## Protein content of European flounder (Platichthys flesus) liver after caging in estuaries (1 to 190 of 1521)

European flounder were held in cages in the Seine estuary at 15 and 30 days after a fire at a chemical plant and a neighbouring logistics warehouse in Rouen, France, and in a cleaner control estuary. The flounder is used as a sentinel species for estuarine pollution. Livers from all these fish were profiled together here. Proteins were named by matching to the protein catalogue of a related flatfish, the olive flounder Paralichthys olivaceus.

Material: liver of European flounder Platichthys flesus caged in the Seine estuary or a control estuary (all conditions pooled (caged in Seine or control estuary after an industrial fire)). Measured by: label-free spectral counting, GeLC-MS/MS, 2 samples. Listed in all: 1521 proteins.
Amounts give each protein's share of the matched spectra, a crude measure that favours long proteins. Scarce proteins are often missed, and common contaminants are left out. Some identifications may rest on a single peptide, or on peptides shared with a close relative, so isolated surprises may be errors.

| Gene or accession | Protein | Share (%) |
| --- | --- | --- |
| XP_019954766.1 | betaine--homocysteine S-methyltransferase 1-like | 2.3 |
| XP_019958658.1 | actin, cytoplasmic 2 | 2.2 |
| XP_019960197.1 | elongation factor 1-alpha | 1.1 |
| XP_019937416.1 | 78 kDa glucose-regulated protein | 1.1 |
| XP_019941213.1 | clathrin heavy chain 1 isoform X1 | 0.99 |
| XP_019948650.1 | glyceraldehyde-3-phosphate dehydrogenase | 0.98 |
| XP_019960707.1 | ATP synthase subunit beta, mitochondrial | 0.98 |
| XP_019939720.1 | tubulin beta-1 chain-like | 0.98 |
| XP_019939784.1 | protein disulfide-isomerase | 0.94 |
| XP_019938702.1 | glutamate dehydrogenase, mitochondrial | 0.91 |
| XP_019944784.1 | keratin, type II cytoskeletal 8-like | 0.88 |
| XP_019941072.1 | heat shock cognate 70 kDa protein | 0.87 |
| XP_019953144.1 | heat shock protein HSP 90-beta | 0.87 |
| XP_019967225.1 | adenosylhomocysteinase | 0.83 |
| XP_019953264.1 | S-adenosylmethionine synthase-like | 0.76 |
| XP_019936534.1 | elongation factor 2-like | 0.73 |
| XP_019967811.1 | tubulin alpha chain-like | 0.63 |
| XP_019950077.1 | hemoglobin subunit beta-A-like | 0.61 |
| XP_019960509.1 | phenylalanine-4-hydroxylase | 0.58 |
| XP_019953732.1 | glycogen phosphorylase, liver form | 0.55 |
| XP_019941003.1 | fructose-bisphosphate aldolase B | 0.55 |
| XP_019934873.1 | catalase | 0.54 |
| XP_019942037.1 | cytosolic 10-formyltetrahydrofolate dehydrogenase-like | 0.51 |
| XP_019936502.1 | vigilin | 0.51 |
| XP_019951111.1 | pyruvate carboxylase, mitochondrial isoform X1 | 0.47 |
| XP_019942416.1 | dolichyl-diphosphooligosaccharide--protein glycosyltransferase subunit 1 | 0.47 |
| XP_019959515.1 | serine--pyruvate aminotransferase-like | 0.46 |
| XP_019943150.1 | phosphoenolpyruvate carboxykinase | 0.46 |
| XP_019956568.1 | transitional endoplasmic reticulum ATPase | 0.45 |
| XP_019935106.1 | histidine ammonia-lyase | 0.45 |
| XP_019966713.1 | myosin-9-like, partial | 0.45 |
| XP_019941612.1 | 4-hydroxyphenylpyruvate dioxygenase | 0.44 |
| XP_019947796.1 | staphylococcal nuclease domain-containing protein 1 | 0.44 |
| XP_019937543.1 | fructose-1,6-bisphosphatase 1-like | 0.44 |
| XP_019956557.1 | ras GTPase-activating-like protein IQGAP2 isoform X1 | 0.44 |
| XP_019944495.1 | ribosome-binding protein 1 | 0.43 |
| XP_019934531.1 | endoplasmin | 0.43 |
| XP_019942718.1 | urocanate hydratase | 0.41 |
| XP_019948387.1 | fatty acid-binding protein 10-A, liver basic-like | 0.41 |
| XP_019955724.1 | eukaryotic initiation factor 4A-I | 0.41 |
| XP_019962924.1 | spectrin alpha chain, non-erythrocytic 1, partial | 0.4 |
| XP_019965299.1 | malate dehydrogenase, cytoplasmic-like | 0.39 |
| XP_019959522.1 | alpha-actinin-4-like isoform X2 | 0.39 |
| XP_019936686.1 | 4-trimethylaminobutyraldehyde dehydrogenase | 0.36 |
| XP_019965662.1 | histone H2B 1/2 | 0.36 |
| XP_019964456.1 | receptor of activated protein C kinase 1 | 0.34 |
| XP_019940417.1 | alcohol dehydrogenase 1-like | 0.34 |
| XP_019963310.1 | fatty acid synthase-like | 0.33 |
| XP_019957559.1 | polyadenylate-binding protein 1 | 0.33 |
| XP_019966101.1 | 40S ribosomal protein S4, partial | 0.33 |
| XP_019944878.1 | keratin, type I cytoskeletal 18-like | 0.33 |
| XP_019951845.1 | transketolase-like | 0.32 |
| XP_019962168.1 | ubiquitin-40S ribosomal protein S27a | 0.32 |
| XP_019965179.1 | actin, cytoplasmic 1 | 0.32 |
| XP_019942808.1 | homogentisate 1,2-dioxygenase | 0.32 |
| XP_019938132.1 | dimethylglycine dehydrogenase, mitochondrial | 0.31 |
| XP_019959649.1 | sodium/potassium-transporting ATPase subunit alpha-1 | 0.31 |
| XP_019949185.1 | eukaryotic translation initiation factor 3 subunit A | 0.31 |
| XP_019956563.1 | AP-1 complex subunit beta-1 isoform X1 | 0.3 |
| XP_019954733.1 | ATP synthase subunit alpha, mitochondrial-like | 0.3 |
| XP_019937304.1 | sarcosine dehydrogenase, mitochondrial | 0.3 |
| XP_019950285.1 | 60S ribosomal protein L3 | 0.29 |
| XP_019934452.1 | 60S ribosomal protein L4 | 0.29 |
| XP_019946988.1 | aldehyde dehydrogenase, mitochondrial | 0.28 |
| XP_019941294.1 | acetyl-CoA carboxylase 1 isoform X1 | 0.27 |
| XP_019960769.1 | 14-3-3 protein beta/alpha-1 | 0.27 |
| XP_019937832.1 | elongation factor 1-gamma isoform X1 | 0.27 |
| XP_019961403.1 | 60 kDa heat shock protein, mitochondrial | 0.27 |
| XP_019944917.1 | alpha-enolase isoform X2 | 0.26 |
| XP_019966803.1 | actin, non-muscle 6.2 | 0.25 |
| XP_019965427.1 | isocitrate dehydrogenase | 0.25 |
| XP_019963828.1 | aspartate aminotransferase, cytoplasmic-like | 0.25 |
| XP_019935161.1 | fumarylacetoacetase | 0.25 |
| XP_019943063.1 | alanine aminotransferase 2-like | 0.25 |
| XP_019945431.1 | 3-hydroxyanthranilate 3,4-dioxygenase | 0.25 |
| XP_019954015.1 | nucleolin | 0.25 |
| XP_019944622.1 | filamin-A-like isoform X1 | 0.25 |
| XP_019954112.1 | phosphoglucomutase-1 | 0.24 |
| XP_019941256.1 | spectrin beta chain, non-erythrocytic 1-like isoform X1 | 0.23 |
| XP_019966793.1 | bile salt export pump-like | 0.23 |
| XP_019938362.1 | fatty acid synthase-like | 0.23 |
| XP_019967511.1 | 40S ribosomal protein SA isoform X1 | 0.23 |
| XP_019934921.1 | protein disulfide-isomerase A3 | 0.22 |
| XP_019964927.1 | 40S ribosomal protein S8 | 0.22 |
| XP_019966248.1 | methylmalonate-semialdehyde dehydrogenase [acylating], mitochondrial-like | 0.21 |
| XP_019963744.1 | coatomer subunit alpha | 0.21 |
| XP_019941289.1 | dolichyl-diphosphooligosaccharide--protein glycosyltransferase subunit STT3A | 0.21 |
| XP_019936908.1 | calreticulin-like | 0.21 |
| XP_019963180.1 | eukaryotic translation initiation factor 3 subunit C isoform X1 | 0.2 |
| XP_019949442.1 | adenosine kinase-like isoform X1 | 0.2 |
| XP_019958675.1 | eukaryotic translation initiation factor 3 subunit B | 0.2 |
| XP_019946835.1 | malate dehydrogenase, mitochondrial | 0.2 |
| XP_019954440.1 | coatomer subunit beta | 0.2 |
| XP_019951342.1 | T-complex protein 1 subunit eta isoform X1 | 0.2 |
| XP_019966064.1 | junction plakoglobin-like | 0.19 |
| XP_019944620.1 | 6-phosphogluconate dehydrogenase, decarboxylating | 0.19 |
| XP_019957419.1 | 40S ribosomal protein S2 | 0.19 |
| XP_019967491.1 | multifunctional protein ADE2 isoform X1 | 0.19 |
| XP_019939804.1 | complement C3-like | 0.19 |
| XP_019956769.1 | 40S ribosomal protein S3a | 0.19 |
| XP_019949088.1 | 40S ribosomal protein S19 | 0.19 |
| XP_019941327.1 | peroxiredoxin-4 | 0.18 |
| XP_019960633.1 | 60S ribosomal protein L17 | 0.18 |
| XP_019964664.1 | 40S ribosomal protein S16 | 0.18 |
| XP_019947317.1 | aldehyde dehydrogenase family 8 member A1 | 0.18 |
| XP_019936848.1 | cystathionine gamma-lyase | 0.18 |
| XP_019941431.1 | ADP/ATP translocase 2 | 0.18 |
| XP_019937571.1 | 60S ribosomal protein L7a | 0.17 |
| XP_019961599.1 | serine hydroxymethyltransferase, cytosolic isoform X1 | 0.17 |
| XP_019957291.1 | alpha-enolase-like | 0.17 |
| XP_019955925.1 | 60S ribosomal protein L9 | 0.17 |
| XP_019941634.1 | phosphoglycerate kinase 1 | 0.17 |
| XP_019948686.1 | 40S ribosomal protein S9 | 0.17 |
| XP_019959446.1 | ATP-dependent RNA helicase DDX3X-like isoform X1 | 0.17 |
| XP_019960976.1 | 4-hydroxyphenylpyruvate dioxygenase | 0.16 |
| XP_019948615.1 | flotillin-1-like | 0.16 |
| XP_019941073.1 | histone H2A | 0.16 |
| XP_019936725.1 | stress-70 protein, mitochondrial | 0.16 |
| XP_019940510.1 | heterogeneous nuclear ribonucleoprotein Q-like isoform X1 | 0.16 |
| XP_019954926.1 | 7-alpha-hydroxycholest-4-en-3-one 12-alpha-hydroxylase-like | 0.16 |
| XP_019968933.1 | isocitrate dehydrogenase | 0.16 |
| XP_019954768.1 | betaine--homocysteine S-methyltransferase 1 | 0.16 |
| XP_019948668.1 | triosephosphate isomerase | 0.16 |
| XP_019935981.1 | uricase-like | 0.16 |
| XP_019960196.1 | elongation factor 1-alpha-like | 0.16 |
| XP_019939878.1 | ATP-dependent RNA helicase DDX39A | 0.15 |
| XP_019966951.1 | calreticulin-like | 0.15 |
| XP_019955110.1 | transaldolase | 0.15 |
| XP_019942341.1 | dolichyl-diphosphooligosaccharide--protein glycosyltransferase subunit 2 isoform X1 | 0.15 |
| XP_019946830.1 | rRNA 2'-O-methyltransferase fibrillarin | 0.15 |
| XP_019947909.1 | coatomer subunit gamma-2 | 0.15 |
| XP_019946986.1 | dihydropyrimidinase | 0.15 |
| XP_019942459.1 | keratin, type II cytoskeletal 8-like | 0.15 |
| XP_019935331.1 | AP-2 complex subunit alpha-2 | 0.15 |
| XP_019950723.1 | 26S proteasome non-ATPase regulatory subunit 2 | 0.15 |
| XP_019969265.1 | T-complex protein 1 subunit gamma, partial | 0.15 |
| XP_019955926.1 | LOW QUALITY PROTEIN: UDP-glucose 6-dehydrogenase | 0.15 |
| XP_019962873.1 | far upstream element-binding protein 1 isoform X1 | 0.15 |
| XP_019935573.1 | bifunctional glutamate/proline--tRNA ligase isoform X1 | 0.15 |
| XP_019968885.1 | 6-phosphofructo-2-kinase/fructose-2,6-bisphosphatase 1-like, partial | 0.15 |
| XP_019964808.1 | glycogen debranching enzyme isoform X2 | 0.15 |
| XP_019968657.1 | actin, alpha skeletal muscle B-like | 0.15 |
| XP_019941276.1 | flotillin-2 isoform X1 | 0.15 |
| XP_019958513.1 | AP-2 complex subunit alpha-1 isoform X1 | 0.14 |
| XP_019949316.1 | U5 small nuclear ribonucleoprotein 200 kDa helicase | 0.14 |
| XP_019943359.1 | 60S ribosomal protein L7 | 0.14 |
| XP_019943956.1 | serine/threonine-protein phosphatase 2A 65 kDa regulatory subunit A beta isoform | 0.14 |
| XP_019968771.1 | 60S ribosomal protein L15 | 0.14 |
| XP_019944523.1 | serine hydroxymethyltransferase, mitochondrial-like | 0.14 |
| XP_019951895.1 | proliferation-associated protein 2G4-like | 0.14 |
| XP_019945774.1 | aspartate--tRNA ligase, cytoplasmic | 0.14 |
| XP_019950157.1 | 40S ribosomal protein S11 | 0.14 |
| XP_019942463.1 | protein transport protein Sec61 subunit alpha-like | 0.14 |
| XP_019944193.1 | 1,4-alpha-glucan-branching enzyme | 0.14 |
| XP_019937612.1 | sarcoplasmic/endoplasmic reticulum calcium ATPase 2 | 0.14 |
| XP_019948966.1 | 26S protease regulatory subunit 6B isoform X1 | 0.14 |
| XP_019940692.1 | glycine N-methyltransferase | 0.14 |
| XP_019956206.1 | 60S ribosomal protein L8 | 0.14 |
| XP_019955633.1 | cytoplasmic aconitate hydratase | 0.14 |
| XP_019953604.1 | trifunctional enzyme subunit alpha, mitochondrial | 0.14 |
| XP_019936231.1 | peroxiredoxin-6-like | 0.14 |
| XP_019955432.1 | 26S protease regulatory subunit 7 | 0.14 |
| XP_019941507.1 | 60S ribosomal protein L23a | 0.14 |
| XP_019964581.1 | probable imidazolonepropionase | 0.13 |
| XP_019968448.1 | T-complex protein 1 subunit delta | 0.13 |
| XP_019941675.1 | beta-glucuronidase | 0.13 |
| XP_019968344.1 | phosphotriesterase-related protein | 0.13 |
| XP_019943124.1 | T-complex protein 1 subunit epsilon | 0.13 |
| XP_019956049.1 | microsomal triglyceride transfer protein large subunit | 0.13 |
| XP_019969082.1 | 40S ribosomal protein S3 | 0.13 |
| XP_019933586.1 | histone H4, partial | 0.13 |
| XP_019942633.1 | succinate--CoA ligase | 0.13 |
| XP_019941207.1 | fructose-bisphosphate aldolase C | 0.13 |
| XP_019947432.1 | heat shock protein HSP 90-alpha | 0.13 |
| XP_019944711.1 | glucose-6-phosphate 1-dehydrogenase-like | 0.13 |
| XP_019945094.1 | dolichyl-diphosphooligosaccharide--protein glycosyltransferase 48 kDa subunit | 0.13 |
| XP_019953314.1 | T-complex protein 1 subunit alpha | 0.13 |
| XP_019955989.1 | glyoxylate reductase/hydroxypyruvate reductase-like | 0.13 |
| XP_019936595.1 | hypoxanthine-guanine phosphoribosyltransferase | 0.13 |
| XP_019965298.1 | UTP--glucose-1-phosphate uridylyltransferase-like | 0.13 |
| XP_019954439.1 | aspartate aminotransferase, mitochondrial | 0.12 |
| XP_019944292.1 | phosphomethylethanolamine N-methyltransferase-like isoform X1 | 0.12 |
| XP_019940269.1 | C-1-tetrahydrofolate synthase, cytoplasmic-like | 0.12 |
| XP_019947017.1 | eukaryotic translation initiation factor 3 subunit E-A | 0.12 |
| XP_019955230.1 | catenin alpha-1-like | 0.12 |
| XP_019945090.1 | 60S ribosomal protein L10a | 0.12 |
| XP_019943062.1 | protein disulfide-isomerase A4 | 0.12 |
| XP_019966164.1 | filamin-B-like, partial | 0.12 |
| XP_019955672.1 | ras-related protein Rab-1A-like | 0.12 |
| XP_019938895.1 | neutral alpha-glucosidase AB isoform X1 | 0.12 |

Values are each protein's share of all spectra, not absolute amounts. Hepatocyte proteins are prominent, led by the methionine-cycle enzyme betaine–homocysteine S-methyltransferase, with adenosylhomocysteinase and S-adenosylmethionine synthase also high. Amino-acid breakdown enzymes (phenylalanine hydroxylase, 4-hydroxyphenylpyruvate dioxygenase, histidine ammonia-lyase, urocanate hydratase) and gluconeogenic enzymes (phosphoenolpyruvate carboxykinase, fructose-1,6-bisphosphatase, pyruvate carboxylase) rank high, as does liver basic fatty acid-binding protein. Hemoglobin comes from blood held in the tissue.